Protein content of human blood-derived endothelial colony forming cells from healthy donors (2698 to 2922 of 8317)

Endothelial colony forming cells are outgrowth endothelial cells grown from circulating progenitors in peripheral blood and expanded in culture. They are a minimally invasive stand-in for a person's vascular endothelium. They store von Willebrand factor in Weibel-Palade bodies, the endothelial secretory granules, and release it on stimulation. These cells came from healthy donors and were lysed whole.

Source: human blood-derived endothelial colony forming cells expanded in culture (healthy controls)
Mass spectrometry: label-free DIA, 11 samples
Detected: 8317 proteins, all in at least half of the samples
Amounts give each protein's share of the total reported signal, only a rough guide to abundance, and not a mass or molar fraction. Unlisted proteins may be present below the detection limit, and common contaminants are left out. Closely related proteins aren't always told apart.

Phospholipid scramblase 3 (PLSCR3): 45 ppm
Serine/threonine-protein phosphatase 6 catalytic subunit (PPP6C): 45 ppm
E3 ubiquitin-protein ligase RNF181 (RNF181): 45 ppm
Antiviral innate immune response receptor RIG-I (RIGI): 45 ppm
Intersectin-1 (ITSN1): 45 ppm
Fumarylacetoacetase (FAH): 45 ppm
Transcription elongation factor SPT6 (SUPT6H): 45 ppm
Endoplasmic reticulum transmembrane helix translocase (ATP13A1): 45 ppm
Synaptosomal-associated protein 29 (SNAP29): 45 ppm
NADH dehydrogenase [ubiquinone] 1 alpha subcomplex subunit 7 (NDUFA7): 45 ppm
DNA-directed RNA polymerases I and III subunit RPAC2 (POLR1D): 45 ppm
Large ribosomal subunit protein mL41 (MRPL41): 45 ppm
Serine/threonine-protein phosphatase 6 regulatory subunit 3 (PPP6R3): 45 ppm
Large ribosomal subunit protein mL42 (MRPL42): 45 ppm
Acetyl-coenzyme A synthetase, cytoplasmic (ACSS2): 45 ppm
Serine/threonine-protein kinase WNK1 (WNK1): 45 ppm
Transmembrane protein 256 (TMEM256): 45 ppm
Transformer-2 protein homolog alpha (TRA2A): 45 ppm
Ribosome quality control complex subunit NEMF (NEMF): 45 ppm
THUMP domain-containing protein 1 (THUMPD1): 45 ppm
Sushi repeat-containing protein SRPX2 (SRPX2): 45 ppm
ATP-dependent Clp protease proteolytic subunit, mitochondrial (CLPP): 45 ppm
ERC protein 2 (ERC2/ERC1): 45 ppm
Thimet oligopeptidase (THOP1): 45 ppm
TRPM8 channel-associated factor 2 (TCAF2): 45 ppm
Latent-transforming growth factor beta-binding protein 1 (LTBP1): 45 ppm
Protein zwilch homolog (ZWILCH): 45 ppm
Small ribosomal subunit protein mS39 (PTCD3): 45 ppm
VPS35 endosomal protein-sorting factor-like (VPS35L): 45 ppm
Protein YIPF3 (YIPF3): 45 ppm
Calcium/calmodulin-dependent protein kinase type II subunit gamma (CAMK2G): 45 ppm
Ubiquitin-like protein 4A (UBL4A): 45 ppm
Serine/threonine-protein kinase PAK 4 (PAK4): 45 ppm
YLP motif-containing protein 1 (YLPM1): 45 ppm
L-aminoadipate-semialdehyde dehydrogenase-phosphopantetheinyl transferase (AASDHPPT): 45 ppm
Dipeptidyl peptidase 4 (DPP4): 45 ppm
A-kinase anchor protein 17A (AKAP17A): 45 ppm
Nuclear pore complex protein Nup85 (NUP85): 45 ppm
Receptor-type tyrosine-protein phosphatase gamma (PTPRG): 45 ppm
Serine/threonine-protein kinase VRK1 (VRK1): 45 ppm
AP-1 complex subunit sigma-1A (AP1S1): 45 ppm
Arylsulfatase B (ARSB): 45 ppm
DnaJ homolog subfamily A member 3, mitochondrial (DNAJA3): 45 ppm
Small ribosomal subunit protein mS38 (AURKAIP1): 45 ppm
CCR4-NOT transcription complex subunit 9 (CNOT9): 45 ppm
WAS/WASL-interacting protein family member 2 (WIPF2): 45 ppm
Ribosomal protein S6 kinase alpha-3 (RPS6KA3): 45 ppm
Mannose-6-phosphate isomerase (MPI): 45 ppm
E3 ubiquitin-protein ligase NEDD4-like (NEDD4L): 45 ppm
Rab3 GTPase-activating protein catalytic subunit (RAB3GAP1): 45 ppm
BRISC and BRCA1-A complex member 2 (BABAM2): 44 ppm
Large ribosomal subunit protein mL62 (MRPL58): 44 ppm
Cullin-1 (CUL1): 44 ppm
Ribose-5-phosphate isomerase (RPIA): 44 ppm
Serine/threonine-protein phosphatase 6 regulatory ankyrin repeat subunit A (ANKRD28): 44 ppm
Regulator of microtubule dynamics protein 1 (RMDN1): 44 ppm
72 kDa type IV collagenase (MMP2): 44 ppm
E3 ubiquitin-protein ligase MARCHF5 (MARCHF5): 44 ppm
Small ribosomal subunit protein mS31 (MRPS31): 44 ppm
D-glucuronyl C5-epimerase (GLCE): 44 ppm
Protein FAM136A (FAM136A): 44 ppm
Phosphatidylinositol-3,5-bisphosphate 3-phosphatase MTMR6 (MTMR6): 44 ppm
Serine/threonine-protein kinase N2 (PKN2): 44 ppm
Cyclin-K (CCNK): 44 ppm
UBX domain-containing protein 4 (UBXN4): 44 ppm
Structural maintenance of chromosomes protein 1A (SMC1A): 44 ppm
Probable ATP-dependent RNA helicase DDX27 (DDX27): 44 ppm
NBAS subunit of NRZ tethering complex (NBAS): 44 ppm
Sulfotransferase 1B1 (SULT1B1): 44 ppm
FLYWCH family member 2 (FLYWCH2): 44 ppm
Selenoprotein N (SELENON): 44 ppm
Armadillo repeat-containing protein 1 (ARMC1): 44 ppm
Transmembrane emp24 domain-containing protein 4 (TMED4): 44 ppm
Upstream-binding protein 1 (UBP1): 44 ppm
Alpha-ketoglutarate-dependent dioxygenase FTO (FTO): 44 ppm
LIM and calponin homology domains-containing protein 1 (LIMCH1): 44 ppm
NudC domain-containing protein 2 (NUDCD2): 44 ppm
MICOS complex subunit MIC26 (APOO): 44 ppm
Rho guanine nucleotide exchange factor 10 (ARHGEF10): 44 ppm
Protein FAM50A (FAM50A): 44 ppm
Syntaxin-8 (STX8): 44 ppm
mRNA export factor RAE1 (RAE1): 44 ppm
5'-nucleotidase domain-containing protein 2 (NT5DC2): 44 ppm
U4/U6.U5 small nuclear ribonucleoprotein 27 kDa protein (SNRNP27): 44 ppm
Nucleoplasmin-3 (NPM3): 44 ppm
COUP transcription factor 1 (NR2F1/NR2F2): 44 ppm
Rab-like protein 6 (RABL6): 44 ppm
Exosome RNA helicase MTR4 (MTREX): 44 ppm
Cyclin-dependent kinase inhibitor 2A (CDKN2A): 44 ppm
PITH domain-containing protein 1 (PITHD1): 44 ppm
DNA-directed RNA polymerase II subunit RPB1 (POLR2A): 44 ppm
Dedicator of cytokinesis protein 1 (DOCK1): 44 ppm
Nucleolar transcription factor 1 (UBTF): 44 ppm
Cation-independent mannose-6-phosphate receptor (IGF2R): 44 ppm
Gasdermin-E (GSDME): 44 ppm
Frataxin, mitochondrial (FXN): 44 ppm
Treacle protein (TCOF1): 44 ppm
Ribosome biogenesis protein NSA2 homolog (NSA2): 44 ppm
Rho family-interacting cell polarization regulator 1 (RIPOR1): 44 ppm
Asparagine synthetase [glutamine-hydrolyzing] (ASNS): 44 ppm
Protein strawberry notch homolog 1 (SBNO1): 44 ppm
Lipid scramblase CLPTM1L (CLPTM1L): 44 ppm
Dynamin-like GTPase OPA1, mitochondrial (OPA1): 44 ppm
Nuclear pore complex protein Nup50 (NUP50): 44 ppm
SH3 domain-binding glutamic acid-rich-like protein 2 (SH3BGRL2): 43 ppm
Cyclin-dependent kinase 11B (CDK11B/CDK11A): 43 ppm
Cysteine protease ATG4B (ATG4B): 43 ppm
Large ribosomal subunit protein mL65 (MRPS30): 43 ppm
Prostaglandin G/H synthase 1 (PTGS1): 43 ppm
ADP-ribosylation factor GTPase-activating protein 1 (ARFGAP1): 43 ppm
ATP-dependent RNA helicase DHX30 (DHX30): 43 ppm
Acyl-coenzyme A thioesterase 13 (ACOT13): 43 ppm
Kinesin-like protein KIF1B (KIF1B): 43 ppm
Cleavage stimulation factor subunit 3 (CSTF3): 43 ppm
Serine/threonine-protein kinase RIO3 (RIOK3): 43 ppm
UPF0598 protein C8orf82 (C8orf82): 43 ppm
Nuclease EXOG, mitochondrial (EXOG): 43 ppm
Bisphosphoglycerate mutase (BPGM): 43 ppm
Transgelin (TAGLN): 43 ppm
Golgi-associated kinase 1B (GASK1B): 43 ppm
Bcl2-associated agonist of cell death (BAD): 43 ppm
Heat shock 70 kDa protein 4L (HSPA4L): 43 ppm
C-terminal-binding protein 2 (CTBP2): 43 ppm
Ras-related protein Rab-3B (RAB3B): 43 ppm
THO complex subunit 3 (THOC3): 43 ppm
Proteasome assembly chaperone 1 (PSMG1): 43 ppm
Cullin-5 (CUL5): 43 ppm
Small ribosomal subunit protein mS33 (MRPS33): 43 ppm
Heterogeneous nuclear ribonucleoprotein L-like (HNRNPLL): 43 ppm
Ankyrin repeat and SAM domain-containing protein 1A (ANKS1A): 43 ppm
Cytospin-A (SPECC1L): 43 ppm
Glutamine-dependent NAD(+) synthetase (NADSYN1): 43 ppm
Glycylpeptide N-tetradecanoyltransferase 2 (NMT2): 43 ppm
STARD3 N-terminal-like protein (STARD3NL): 43 ppm
FERM domain-containing protein 8 (FRMD8): 43 ppm
Methylthioribose-1-phosphate isomerase (MRI1): 43 ppm
Pumilio homolog 1 (PUM1): 43 ppm
ADP-ribosylation factor-like protein 2-binding protein (ARL2BP): 43 ppm
Oxysterol-binding protein-related protein 8 (OSBPL8): 43 ppm
SAP30-binding protein (SAP30BP): 42 ppm
Gap junction alpha-1 protein (GJA1): 42 ppm
17-beta-hydroxysteroid dehydrogenase type 2 (HSD17B2): 42 ppm
tRNA (guanine-N(7)-)-methyltransferase (METTL1): 42 ppm
Interferon-induced, double-stranded RNA-activated protein kinase (EIF2AK2): 42 ppm
Chloride channel CLIC-like protein 1 (CLCC1): 42 ppm
Lanosterol synthase (LSS): 42 ppm
Volume-regulated anion channel subunit LRRC8A (LRRC8A): 42 ppm
Rho-associated protein kinase 1 (ROCK1): 42 ppm
Ral guanine nucleotide dissociation stimulator-like 2 (RGL2): 42 ppm
Serine/arginine repetitive matrix protein 1 (SRRM1): 42 ppm
Methionine-R-sulfoxide reductase B3 (MSRB3): 42 ppm
Signal transducer and activator of transcription 6 (STAT6): 42 ppm
ADP/ATP translocase 1 (SLC25A4): 42 ppm
ADP-ribosylation factor-like protein 6-interacting protein 6 (ARL6IP6): 42 ppm
Engulfment and cell motility protein 2 (ELMO2): 42 ppm
DNA-directed RNA polymerase II subunit RPB9 (POLR2I): 42 ppm
Protein Hook homolog 3 (HOOK3): 42 ppm
Lysosomal acid lipase/cholesteryl ester hydrolase (LIPA): 42 ppm
Peptidyl-prolyl cis-trans isomerase FKBP7 (FKBP7): 42 ppm
Small ribosomal subunit protein uS5m (MRPS5): 42 ppm
Focadhesin (FOCAD): 42 ppm
Ribonuclease P protein subunit p25 (RPP25): 42 ppm
Actin-related protein 10 (ACTR10): 42 ppm
Serine protease HTRA3 (HTRA3): 42 ppm
Ubiquitin carboxyl-terminal hydrolase 24 (USP24): 42 ppm
Tissue alpha-L-fucosidase (FUCA1): 42 ppm
Retinol dehydrogenase 14 (RDH14): 42 ppm
Transcriptional regulator protein Pur-beta (PURB): 42 ppm
Kinesin-like protein KIF2A (KIF2A): 42 ppm
Oxaloacetate tautomerase FAHD2B, mitochondrial (FAHD2B/FAHD2A): 42 ppm
Rab11 family-interacting protein 5 (RAB11FIP5): 42 ppm
Activating signal cointegrator 1 complex subunit 2 (ASCC2): 42 ppm
Lipid droplet-regulating VLDL assembly factor AUP1 (AUP1): 42 ppm
Epididymis-specific alpha-mannosidase (MAN2B2): 42 ppm
DDB1- and CUL4-associated factor 8 (DCAF8): 42 ppm
Serine--tRNA ligase, mitochondrial (SARS2): 42 ppm
Protein dpy-30 homolog (DPY30): 42 ppm
DNA-directed RNA polymerase III subunit RPC2 (POLR3B): 42 ppm
Bcl-2-like protein 1 (BCL2L1): 42 ppm
Calcium homeostasis endoplasmic reticulum protein (CHERP): 42 ppm
Kinesin light chain 2 (KLC2): 42 ppm
FUN14 domain-containing protein 2 (FUNDC2): 42 ppm
Protein DDI1 homolog 2 (DDI2): 42 ppm
Angiopoietin-related protein 2 (ANGPTL2): 42 ppm
Myotubularin-related protein 12 (MTMR12): 41 ppm
Core-binding factor subunit beta (CBFB): 41 ppm
WD repeat-containing protein 5 (WDR5): 41 ppm
Tumor necrosis factor alpha-induced protein 8-like protein 1 (TNFAIP8L1): 41 ppm
Protein C10 (C12orf57): 41 ppm
RelA-associated inhibitor (PPP1R13L): 41 ppm
Caspase-4 (CASP4): 41 ppm
UDP-N-acetylglucosamine--peptide N-acetylglucosaminyltransferase 110 kDa subunit (OGT): 41 ppm
ADP-ribose pyrophosphatase, mitochondrial (NUDT9): 41 ppm
Anoctamin-10 (ANO10): 41 ppm
TOM1-like protein 2 (TOM1L2): 41 ppm
Vascular endothelial growth factor receptor 2 (KDR): 41 ppm
Eukaryotic translation initiation factor 4E type 2 (EIF4E2): 41 ppm
Protein canopy homolog 3 (CNPY3): 41 ppm
Intraflagellar transport protein 27 homolog (IFT27): 41 ppm
2',5'-phosphodiesterase 12 (PDE12): 41 ppm
DNA (cytosine-5)-methyltransferase 1 (DNMT1): 41 ppm
Protein phosphatase 1A (PPM1A): 41 ppm
Large ribosomal subunit protein mL44 (MRPL44): 41 ppm
SAFB-like transcription modulator (SLTM): 41 ppm
Receptor-type tyrosine-protein phosphatase epsilon (PTPRE): 41 ppm
Cytoskeleton-associated protein 5 (CKAP5): 41 ppm
Heat shock-related 70 kDa protein 2 (HSPA2): 41 ppm
Ephrin type-B receptor 4 (EPHB4): 41 ppm
Large ribosomal subunit protein bL27m (MRPL27): 41 ppm
Glutathione S-transferase Mu 3 (GSTM3): 41 ppm
MTOR-associated protein MEAK7 (MEAK7): 41 ppm
Clustered mitochondria protein homolog (CLUH): 41 ppm
Charged multivesicular body protein 6 (CHMP6): 41 ppm
Large ribosomal subunit protein mL49 (MRPL49): 41 ppm
ATP synthase F(1) complex subunit epsilon, mitochondrial (ATP5F1E/ATP5F1EP2): 41 ppm
Exocyst complex component 6 (EXOC6): 41 ppm
All-trans-retinol 13,14-reductase (RETSAT): 41 ppm
Septin-6 (SEPTIN6): 41 ppm
Protein ecdysoneless homolog (ECD): 41 ppm
Band 4.1-like protein 1 (EPB41L1): 41 ppm
Small ribosomal subunit protein uS9m (MRPS9): 41 ppm
SH3 domain-containing kinase-binding protein 1 (SH3KBP1): 41 ppm
Multiple inositol polyphosphate phosphatase 1 (MINPP1): 41 ppm
RAS protein activator like-3 (RASAL3): 41 ppm
Cytochrome b-245 chaperone 1 (CYBC1): 41 ppm